# Blood plasma proteome of people with interstitial lung disease and healthy controls (rows 1–185 of 371)

Blood plasma was collected from patients with interstitial lung diseases, a group of disorders that includes idiopathic pulmonary fibrosis and can scar the lung tissue, and from healthy controls. Small volumes of diluted plasma were digested and analysed with an automated, high-throughput plasma proteomics workflow. The aim was to find circulating proteins that reflect cell-state changes in the fibrotic lung, such as CRTAC1, a marker of alveolar type-2 epithelial cell health.

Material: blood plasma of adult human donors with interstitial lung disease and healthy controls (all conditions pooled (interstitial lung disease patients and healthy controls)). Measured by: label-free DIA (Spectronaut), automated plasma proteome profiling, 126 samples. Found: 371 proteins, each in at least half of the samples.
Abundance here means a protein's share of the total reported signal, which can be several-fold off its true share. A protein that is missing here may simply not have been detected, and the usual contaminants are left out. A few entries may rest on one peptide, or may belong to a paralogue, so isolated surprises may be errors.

| rank | gene or accession | accession | protein | share (%) | found in |
| --- | --- | --- | --- | --- | --- |
| 1 | ALB | P02768 | Albumin | 28 | 126/126 |
| 2 | IGLL1 | P15814 | Immunoglobulin lambda-like polypeptide 1 | 5.8 | 126/126 |
| 3 | Q6GMX0 | Q6GMX0 | Ig-like domain-containing protein | 5.1 | 126/126 |
| 4 | IGL@ | Q8N355 | IGL@ protein | 4.9 | 126/126 |
| 5 | P0DOX7 | P0DOX7 | Immunoglobulin kappa light chain | 4.9 | 126/126 |
| 6 | APOA1 | P02647 | Apolipoprotein A-I | 3.3 | 126/126 |
| 7 | Q6ZVX0 | Q6ZVX0 | cDNA FLJ41981 fis, clone SMINT2011888, highly similar to Protein Tro alpha1 H,myeloma | 3.2 | 126/126 |
| 8 | HP | P00738 | Haptoglobin | 2.6 | 126/126 |
| 9 | G1FM92 | G1FM92 | Anti-Influenza A hemagglutinin heavy chain variable region | 2.5 | 126/126 |
| 10 | SERPINA1 | P01009 | Alpha-1-antitrypsin | 2.1 | 126/126 |
| 11 | IGHG2 | P01859 | Immunoglobulin heavy constant gamma 2 | 1.8 | 126/126 |
| 12 | B4DPR2 | B4DPR2 | Albumin | 1.5 | 126/126 |
| 13 | TF | P02787 | Serotransferrin | 1.4 | 126/126 |
| 14 | Q6ZW64 | Q6ZW64 | cDNA FLJ41552 fis, clone COLON2004478, highly similar to Protein Tro alpha1 H,myeloma | 1.1 | 126/126 |
| 15 | A2NB46 | A2NB46 | Cold agglutinin FS-2 L-chain | 1 | 126/126 |
| 16 | DKFZp686E23209 | Q68CN4 | Ig-like domain-containing protein | 1 | 118/126 |
| 17 | FGG | P02679 | Fibrinogen gamma chain | 0.92 | 126/126 |
| 18 | APOA2 | P02652 | Apolipoprotein A-II | 0.78 | 126/126 |
| 19 | ORM2 | P19652 | Alpha-1-acid glycoprotein 2 | 0.75 | 126/126 |
| 20 | FGA | P02671 | Fibrinogen alpha chain | 0.73 | 126/126 |
| 21 | HPX | P02790 | Hemopexin | 0.71 | 126/126 |
| 22 | A0A0X9TD88 | A0A0X9TD88 | GCT-A3 heavy chain variable region | 0.69 | 126/126 |
| 23 | FGB | P02675 | Fibrinogen beta chain | 0.62 | 126/126 |
| 24 | APOC3 | P02656 | Apolipoprotein C-III | 0.62 | 126/126 |
| 25 | Q9UL72 | Q9UL72 | Myosin-reactive immunoglobulin heavy chain variable region | 0.55 | 126/126 |
| 26 | IGHG4 | P01861 | Immunoglobulin heavy constant gamma 4 | 0.5 | 126/126 |
| 27 | P0DOX2 | P0DOX2 | Immunoglobulin alpha-2 heavy chain | 0.49 | 126/126 |
| 28 | A2M | P01023 | Alpha-2-macroglobulin | 0.48 | 126/126 |
| 29 | IGKV3-15 | P01624 | Immunoglobulin kappa variable 3-15 | 0.43 | 126/126 |
| 30 | IGKV3D-11/IGKV3-11 | A0A0A0MRZ8 | Immunoglobulin kappa variable 3D-11 | 0.41 | 126/126 |
| 31 | A2KBC4 | A2KBC4 | Anti-TN-C scFv | 0.41 | 126/126 |
| 32 | IGHM | P01871 | Immunoglobulin heavy constant mu | 0.37 | 126/126 |
| 33 | A0A125U0V4 | A0A125U0V4 | GCT-A2 heavy chain variable region | 0.37 | 118/126 |
| 34 | KNG1 | P01042 | Kininogen-1 | 0.34 | 126/126 |
| 35 | V1-19 | A2MYD2 | V1-19 protein | 0.31 | 107/126 |
| 36 | VTN | P04004 | Vitronectin | 0.31 | 126/126 |
| 37 | CLU | P10909 | Clusterin | 0.31 | 126/126 |
| 38 | ORM1 | P02763 | Alpha-1-acid glycoprotein 1 | 0.3 | 126/126 |
| 39 | HEL-S-51 | V9HWI6 | Vitamin D-binding protein | 0.3 | 126/126 |
| 40 | A0A0X9TDD0 | A0A0X9TDD0 | GCT-A1 light chain variable region | 0.3 | 126/126 |
| 41 | IGKV4-1 | P06312 | Immunoglobulin kappa variable 4-1 | 0.27 | 126/126 |
| 42 | Q9UL90 | Q9UL90 | Myosin-reactive immunoglobulin heavy chain variable region | 0.25 | 126/126 |
| 43 | Q96SA9 | Q96SA9 | Anti-streptococcal/anti-myosin immunoglobulin kappa light chain variable region | 0.25 | 126/126 |
| 44 | HBB | P68871 | Hemoglobin subunit beta | 0.22 | 126/126 |
| 45 | SERPINA3 | P01011 | Alpha-1-antichymotrypsin | 0.22 | 126/126 |
| 46 | C3 | P01024 | Complement C3 | 0.22 | 126/126 |
| 47 | SERPINC1 | P01008 | Antithrombin-III | 0.2 | 126/126 |
| 48 | B1N7B8 | B1N7B8 | Cryocrystalglobulin CC1 kappa light chain variable region | 0.2 | 126/126 |
| 49 | A1BG | P04217 | Alpha-1B-glycoprotein | 0.2 | 126/126 |
| 50 | A0A0X9V9C4 | A0A0X9V9C4 | GCT-A8 heavy chain variable region | 0.2 | 126/126 |
| 51 | C4BPA | P04003 | C4b-binding protein alpha chain | 0.19 | 126/126 |
| 52 | SERPING1 | P05155 | Plasma protease C1 inhibitor | 0.19 | 126/126 |
| 53 | IGKV2-28/IGKV2D-28 | A0A075B6P5 | Immunoglobulin kappa variable 2-28 | 0.18 | 126/126 |
| 54 | APOC1 | P02654 | Apolipoprotein C-I | 0.18 | 126/126 |
| 55 | A2IPH7 | A2IPH7 | HRV Fab 025-VH | 0.17 | 79/126 |
| 56 | F6KPG5 | F6KPG5 | Albumin | 0.17 | 126/126 |
| 57 | AHSG | P02765 | Alpha-2-HS-glycoprotein | 0.16 | 126/126 |
| 58 | IgH | A0A2U8J967 | Ig heavy chain variable region | 0.16 | 126/126 |
| 59 | A0A1C9J6R5 | A0A1C9J6R5 | B cell receptor heavy chain variable region | 0.16 | 104/126 |
| 60 | Q9UL83 | Q9UL83 | Myosin-reactive immunoglobulin light chain variable region | 0.14 | 126/126 |
| 61 | APOC4-APOC2 | K7ER74 | Apolipoprotein C-II | 0.13 | 126/126 |
| 62 | V2-17 | Q5NV90 | V2-17 protein | 0.13 | 126/126 |
| 63 | ITIH1 | P19827 | Inter-alpha-trypsin inhibitor heavy chain H1 | 0.13 | 126/126 |
| 64 | A0A125QYY9 | A0A125QYY9 | IBM-B2 heavy chain variable region | 0.13 | 126/126 |
| 65 | APOD | P05090 | Apolipoprotein D | 0.13 | 126/126 |
| 66 | HBA2 | A0A1S5UZ39 | Hemoglobin subunit alpha | 0.12 | 126/126 |
| 67 | A0A1W6IYI5 | A0A1W6IYI5 | N90-VRC38.08 heavy chain variable region | 0.12 | 126/126 |
| 68 | CFH | P08603 | Complement factor H | 0.12 | 126/126 |
| 69 | IGHV1OR15-1 | A0A075B7D0 | Immunoglobulin heavy variable 1/OR15-1 (non-functional) | 0.12 | 126/126 |
| 70 | APOB | C0JYY2 | Apolipoprotein B-100 | 0.12 | 126/126 |
| 71 | FN1 | A0A024R462 |  | 0.11 | 126/126 |
| 72 | ITIH2 | P19823 | Inter-alpha-trypsin inhibitor heavy chain H2 | 0.11 | 126/126 |
| 73 | ITIH4 | B2RMS9 | Inter-alpha (Globulin) inhibitor H4 (Plasma Kallikrein-sensitive glycoprotein) | 0.11 | 126/126 |
| 74 | Gc | A0A1B1CYC5 | Vitamin D binding protein | 0.11 | 110/126 |
| 75 | C1QC | P02747 | Complement C1q subcomponent subunit C | 0.1 | 126/126 |
| 76 | LAMC1 | P11047 | Laminin subunit gamma-1 | 0.1 | 125/126 |
| 77 | S6BGD6 | S6BGD6 | IgG L chain | 0.099 | 126/126 |
| 78 | A0A125U0V1 | A0A125U0V1 | MS-F1 heavy chain variable region | 0.099 | 126/126 |
| 79 | APOA4 | P06727 | Apolipoprotein A-IV | 0.098 | 126/126 |
| 80 | HRG | P04196 | Histidine-rich glycoprotein | 0.095 | 126/126 |
| 81 | A0A109PSY4 | A0A109PSY4 | MS-A1 light chain variable region | 0.09 | 126/126 |
| 82 | B4DR57 | B4DR57 | cDNA FLJ60818, highly similar to Complement C3 | 0.087 | 126/126 |
| 83 | Q0ZCH4 | Q0ZCH4 | Immunglobulin heavy chain variable region | 0.083 | 84/126 |
| 84 | A0A125QYY5 | A0A125QYY5 | GCT-A9 light chain variable region | 0.079 | 126/126 |
| 85 | ERN1 | O75460 | Serine/threonine-protein kinase/endoribonuclease IRE1 | 0.078 | 126/126 |
| 86 | APOE | P02649 | Apolipoprotein E | 0.077 | 126/126 |
| 87 | AMBP | P02760 | Protein AMBP | 0.077 | 126/126 |
| 88 | AFM | P43652 | Afamin | 0.077 | 126/126 |
| 89 | A0A193CHQ9 | A0A193CHQ9 | 10E8 heavy chain variable region | 0.077 | 126/126 |
| 90 | C4B | P0C0L5 | Complement C4-B | 0.075 | 126/126 |
| 91 | S6BGE0 | S6BGE0 | IgG H chain | 0.074 | 125/126 |
| 92 | PLG | P00747 | Plasminogen | 0.074 | 126/126 |
| 93 | IGHV4-34 | P06331 | Immunoglobulin heavy variable 4-34 | 0.073 | 126/126 |
| 94 | Q9UL82 | Q9UL82 | Myosin-reactive immunoglobulin light chain variable region | 0.071 | 126/126 |
| 95 | LUM | P51884 | Lumican | 0.071 | 126/126 |
| 96 | SH3GL3 | Q99963 | Endophilin-A3 | 0.07 | 126/126 |
| 97 | A2J1M8 | A2J1M8 | Rheumatoid factor RF-IP12 | 0.07 | 126/126 |
| 98 | G1FM90 | G1FM90 | Anti-Influenza A hemagglutinin heavy chain variable region | 0.069 | 126/126 |
| 99 | S6B294 | S6B294 | IgG L chain | 0.067 | 108/126 |
| 100 | C5 | P01031 | Complement C5 | 0.067 | 126/126 |
| 101 | VK3 | A2N2F4 | VK3 protein | 0.065 | 107/126 |
| 102 | IGHG3 | P01860 | Immunoglobulin heavy constant gamma 3 | 0.064 | 126/126 |
| 103 | PON1 | P27169 | Serum paraoxonase/arylesterase 1 | 0.063 | 126/126 |
| 104 | A0A0X9V9B3 | A0A0X9V9B3 | MS-F1 light chain variable region | 0.063 | 126/126 |
| 105 | B2R5G8 | B2R5G8 | Serum amyloid A protein | 0.063 | 126/126 |
| 106 | A2NXP9 | A2NXP9 | K light chain variable region | 0.061 | 64/126 |
| 107 | A0A068LKQ8 | A0A068LKQ8 | Ig heavy chain variable region | 0.06 | 79/126 |
| 108 | CP | P00450 | Ceruloplasmin | 0.059 | 126/126 |
| 109 | RBP4 | P02753 | Retinol-binding protein 4 | 0.058 | 126/126 |
| 110 | APCS | P02743 | Serum amyloid P-component | 0.058 | 126/126 |
| 111 | A2IPI6 | A2IPI6 | HRV Fab 027-VL | 0.058 | 126/126 |
| 112 | A0A0X9UWJ6 | A0A0X9UWJ6 | MS-B1 light chain variable region | 0.057 | 80/126 |
| 113 | CFI | P05156 | Complement factor I | 0.057 | 126/126 |
| 114 | SERPINF2 | P08697 | Alpha-2-antiplasmin | 0.056 | 126/126 |
| 115 | Q6DHW4 | Q6DHW4 | Ig-like domain-containing protein | 0.056 | 100/126 |
| 116 | LOXHD1 | F5GZB4 | Lipoxygenase homology domain-containing protein 1 | 0.053 | 68/126 |
| 117 | B4E1Z4 | B4E1Z4 | Complement C2 | 0.052 | 126/126 |
| 118 | IGLV1-40 | P01703 | Immunoglobulin lambda variable 1-40 | 0.051 | 126/126 |
| 119 | Q9UL89 | Q9UL89 | Myosin-reactive immunoglobulin heavy chain variable region | 0.051 | 126/126 |
| 120 | IGLV3-9 | A0A075B6K5 | Immunoglobulin lambda variable 3-9 | 0.049 | 126/126 |
| 121 | HPR | P00739 | Haptoglobin-related protein | 0.048 | 126/126 |
| 122 | SERPINA4 | P29622 | Kallistatin | 0.045 | 126/126 |
| 123 | Q6P5S3 | Q6P5S3 | Ig-like domain-containing protein | 0.044 | 125/126 |
| 124 | VIM | P08670 | Vimentin | 0.041 | 110/126 |
| 125 | A2JA19 | A2JA19 | Anti-mucin1 light chain variable region | 0.041 | 120/126 |
| 126 | TTR | P02766 | Transthyretin | 0.041 | 126/126 |
| 127 | B4DW33 | B4DW33 | cDNA FLJ54187, highly similar to Homo sapiens polymerase (RNA) I associated factor 1 (PRAF1), mRNA | 0.041 | 92/126 |
| 128 | F12 | A0A0R7FJH5 | Coagulation factor XII | 0.04 | 126/126 |
| 129 | A0N7J6 | A0N7J6 | REV25-2 | 0.04 | 126/126 |
| 130 | A0A109PPC2 | A0A109PPC2 | GCT-A7 light chain variable region | 0.04 | 117/126 |
| 131 | scFv | Q65ZC9 | Single-chain Fv | 0.04 | 126/126 |
| 132 | IGHV3-64D | A0A0J9YX35 | Immunoglobulin heavy variable 3-64D | 0.039 | 126/126 |
| 133 | FETUB | Q9UGM5 | Fetuin-B | 0.039 | 126/126 |
| 134 | A0A0X9TD23 | A0A0X9TD23 | MS-A5 heavy chain variable region | 0.038 | 104/126 |
| 135 | NRP1 | O14786 | Neuropilin-1 | 0.038 | 122/126 |
| 136 | IGLV2-18 | A0A075B6J9 | Immunoglobulin lambda variable 2-18 | 0.037 | 118/126 |
| 137 | C4BPB | P20851 | C4b-binding protein beta chain | 0.037 | 126/126 |
| 138 | GSN | P06396 | Gelsolin | 0.036 | 126/126 |
| 139 | FBLN1 | P23142 | Fibulin-1 | 0.036 | 126/126 |
| 140 | C1QA | P02745 | Complement C1q subcomponent subunit A | 0.036 | 126/126 |
| 141 | PROS1 | P07225 | Vitamin K-dependent protein S | 0.035 | 126/126 |
| 142 | TEAD1 | P28347 | Transcriptional enhancer factor TEF-1 | 0.035 | 125/126 |
| 143 | A0A384MDQ7 | A0A384MDQ7 | Epididymis secretory sperm binding protein | 0.034 | 103/126 |
| 144 | A0A1W6IYJ0 | A0A1W6IYJ0 | N90-VRC38.03 heavy chain variable region | 0.034 | 126/126 |
| 145 | IGKV2D-24/IGKV2-24 | A0A075B6R9 | Probable non-functional immunoglobulin kappa variable 2D-24 | 0.034 | 126/126 |
| 146 | CPN2 | P22792 | Carboxypeptidase N subunit 2 | 0.033 | 126/126 |
| 147 | CFHR1 | Q03591 | Complement factor H-related protein 1 | 0.033 | 126/126 |
| 148 | SAA4 | P35542 | Serum amyloid A-4 protein | 0.033 | 126/126 |
| 149 | AGT | P01019 | Angiotensinogen | 0.033 | 126/126 |
| 150 | IGFALS | P35858 | Insulin-like growth factor-binding protein complex acid labile subunit | 0.032 | 126/126 |
| 151 | C8A | P07357 | Complement component C8 alpha chain | 0.032 | 126/126 |
| 152 | SERPIND1 | P05546 | Heparin cofactor 2 | 0.032 | 126/126 |
| 153 | IGHV5-51 | A0A0C4DH38 | Immunoglobulin heavy variable 5-51 | 0.032 | 126/126 |
| 154 | A2JA16 | A2JA16 | Anti-mucin1 light chain variable region | 0.031 | 116/126 |
| 155 | IGLV3-19 | P01714 | Immunoglobulin lambda variable 3-19 | 0.031 | 126/126 |
| 156 | C9 | P02748 | Complement component C9 | 0.03 | 126/126 |
| 157 | LRG1 | P02750 | Leucine-rich alpha-2-glycoprotein | 0.03 | 126/126 |
| 158 | APOM | O95445 | Apolipoprotein M | 0.03 | 126/126 |
| 159 | C8G | P07360 | Complement component C8 gamma chain | 0.029 | 126/126 |
| 160 | Q8N7N2 | Q8N7N2 | Large ribosomal subunit protein mL42 | 0.029 | 111/126 |
| 161 | A0A1L2BU38 | A0A1L2BU38 | Anti-staphylococcal enterotoxin E heavy chain variable region | 0.028 | 126/126 |
| 162 | C6 | P13671 | Complement component C6 | 0.028 | 126/126 |
| 163 | A2KBC1 | A2KBC1 | Anti-(ED-B) scFV | 0.028 | 120/126 |
| 164 | IGK@ | Q6P5S8 | IGK@ protein | 0.027 | 126/126 |
| 165 | C1S | P09871 | Complement C1s subcomponent | 0.027 | 126/126 |
| 166 | C1QB | P02746 | Complement C1q subcomponent subunit B | 0.027 | 126/126 |
| 167 | Q6ZP85 | Q6ZP85 | cDNA FLJ26301 fis, clone DMC07540 | 0.026 | 120/126 |
| 168 | S6AWE6 | S6AWE6 | IgG L chain | 0.026 | 116/126 |
| 169 | SERPINF1 | P36955 | Pigment epithelium-derived factor | 0.026 | 126/126 |
| 170 | IGKV2D-29 | A0A075B6S2 | Immunoglobulin kappa variable 2D-29 | 0.026 | 121/126 |
| 171 | Q0ZCH1 | Q0ZCH1 | Immunglobulin heavy chain variable region | 0.026 | 85/126 |
| 172 | APOF | Q13790 | Apolipoprotein F | 0.025 | 126/126 |
| 173 | SAA1 | P0DJI8 | Serum amyloid A-1 protein | 0.025 | 126/126 |
| 174 | F2 | P00734 | Prothrombin | 0.025 | 126/126 |
| 175 | RTL9 | Q8NET4 | Retrotransposon Gag-like protein 9 | 0.024 | 124/126 |
| 176 | APOH | P02749 | Beta-2-glycoprotein 1 | 0.024 | 126/126 |
| 177 | ITIH3 | Q06033 | Inter-alpha-trypsin inhibitor heavy chain H3 | 0.024 | 126/126 |
| 178 | P0DOX3 | P0DOX3 | Immunoglobulin delta heavy chain | 0.024 | 108/126 |
| 179 | IGKV1-5 | P01602 | Immunoglobulin kappa variable 1-5 | 0.024 | 125/126 |
| 180 | KLKB1 | P03952 | Plasma kallikrein | 0.023 | 126/126 |
| 181 | IGLV2-11 | P01706 | Immunoglobulin lambda variable 2-11 | 0.023 | 118/126 |
| 182 | IGKV1-8 | A0A0C4DH67 | Immunoglobulin kappa variable 1-8 | 0.023 | 126/126 |
| 183 | PTPRF | P10586 | Receptor-type tyrosine-protein phosphatase F | 0.023 | 123/126 |
| 184 | FCN3 | O75636 | Ficolin-3 | 0.023 | 126/126 |
| 185 | V-lambda-3 | A0N5G3 | Rheumatoid factor G9 light chain | 0.023 | 126/126 |

Values are each protein's share of the total measured signal, not absolute amounts. Albumin leads the list, followed by immunoglobulins, apolipoproteins A-I and A-II, haptoglobin, alpha-1-antitrypsin, transferrin and the three fibrinogen chains, which is the expected make-up of plasma. Acute-phase proteins such as the alpha-1-acid glycoproteins, alpha-1-antichymotrypsin and serum amyloid A also appear. Many immunoglobulin entries carry names of particular antibody clones, such as anti-influenza or myosin-reactive chains. These names come from database records of variable-region sequences and say nothing about what the donors' antibodies recognise.